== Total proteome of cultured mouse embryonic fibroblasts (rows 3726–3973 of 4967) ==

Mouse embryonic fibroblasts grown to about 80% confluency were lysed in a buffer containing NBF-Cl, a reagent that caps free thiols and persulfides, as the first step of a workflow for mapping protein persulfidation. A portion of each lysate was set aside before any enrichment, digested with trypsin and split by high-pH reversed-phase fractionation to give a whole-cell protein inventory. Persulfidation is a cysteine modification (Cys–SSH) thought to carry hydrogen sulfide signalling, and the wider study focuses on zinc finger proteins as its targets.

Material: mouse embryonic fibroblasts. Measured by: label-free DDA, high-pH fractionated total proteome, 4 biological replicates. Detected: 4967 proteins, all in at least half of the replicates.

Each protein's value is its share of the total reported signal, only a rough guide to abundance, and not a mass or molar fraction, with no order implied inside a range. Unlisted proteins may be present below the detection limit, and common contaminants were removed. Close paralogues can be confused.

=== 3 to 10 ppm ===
  Aagab
  Abitram
  Acacb
  Acbd5
  Acot2
  Adar
  Ak5
  Akr1e2
  Amacr
  Ankzf1
  Arfip2
  Arhgef7
  Arid1b
  Arl8a
  Armc10
  Ascc1
  Atg16l1
  Atg2a
  Atp2c1
  Atxn7l3b
  B3galt6
  Bltp3b
  Bmpr2
  Cask
  Cbr3
  Ccdc51
  Ccnl2
  Cd276
  Cdan1
  Cdk12
  Cep170b
  Cercam
  Chka
  Chkb
  Chmp3
  Ciao2b
  Cisd2
  Coasy
  Coq7
  Cpne8
  Cul4a
  Cyth2
  Dda1
  Ddx55
  Dgat1
  Dicer1
  Dlg3
  Dlgap4
  Dock11
  Dpp7
  Dusp12
  Dusp14
  Dvl3
  Dyrk1a
  E2f4
  Eif4e2
  Elf1
  Eml1
  Endod1
  Ep300
  Ep400
  Ephb3
  Fam83h
  Fbxo7
  Fmnl3
  Gemin2
  Gemin6
  Gfer
  Ggh
  Gins2
  Glt8d1
  Gm2a
  Gnpda2
  Gpatch4
  Gramd4
  Grem1
  Guk1
  H2-K1
  Hagh
  Hectd3
  Hemk2
  Hexa
  Hsdl1
  Ift57
  Igf1r
  Igfn1
  Igsf8
  Ikbkg
  Ints5
  Itga6
  Kctd12
  Kdelr1
  Kgd4
  Kif1c
  Kif3a
  Klf13
  Klhl11
  Kmt2d
  Lactb2
  Ldhb
  Lmbrd2
  Lpgat1
  Map2
  Mapk7
  Mapkapk2
  Mapre3
  Mbnl1
  Med24
  Mef2d
  Men1
  Mettl3
  Mfge8
  Mib1
  Mmgt1
  Mob4
  Mrgbp
  Mrpl27
  Mrps11
  Mrps15
  Mrps25
  Mrps35
  Mtcl2
  Mtfr1l
  Mtr
  Mtres1
  Mvk
  Myd88
  Myo6
  Nagk
  Nde1
  Ndufaf7
  Nf1
  Niban1
  Nkrf
  Nsl1
  Nucb2
  Orc4
  Otud5
  Pam16
  Pbx1
  Pcbp3
  Pde6d
  Pgghg
  Phc2
  Pik3cb
  Pik3r4
  Pikfyve
  Pimreg
  Plcd3
  Plgrkt
  Pnpla6
  Poglut1
  Polr2g
  Polr2m
  Polr3f
  Polr3h
  Pon2
  Ppfia2
  Ppp1r11
  Prr11
  Ptgfrn
  Ptp4a2
  Ptpn14
  Ptpn21
  Ptprk
  Ptrh1
  Ptrhd1
  Pus10
  Pusl1
  Qsox1
  Rab4a
  Rasl2-9
  Rbm12b2
  Rbpms2
  Rcc1l
  Rgl3
  Rilpl1
  Rnaseh2a
  Ror2
  Rplp1
  Rpp25l
  Rpusd4
  Rybp
  Sacs
  Sars2
  Sec11c
  Setd6
  Setd7
  Sfswap
  Shkbp1
  Skor1
  Slc1a3
  Slirp
  Smap
  Smarcal1
  Smarcd1
  Snx15
  Spin1
  Srsf4
  Steap3
  Stim2
  Strbp
  Suv39h1
  Syne3
  Tacc1
  Tacc2
  Taf5l
  Tango6
  Tbc1d10b
  Tbc1d5
  Tbc1d9b
  Tbp
  Tefm
  Timm29
  Tm9sf1
  Tmco1
  Tmed1
  Tmem9
  Tmlhe
  Tnpo2
  Tp53bp2
  Tpp1
  Tprg1l
  Trip4
  Trpc4ap
  Tsc2
  Tsr3
  Tut7
  Ubr1
  Ubxn6
  Uevld
  Urb1
  Usp36
  Vamp8
  Vhl
  Vps37a
  Wasf1
  Wdr13
  Wdr44
  Wdr62
  Wtap
  Yy1
  Zc2hc1a
  Zc3h13
  Zeb1
  Zfp91
  Znf280c
  Znf281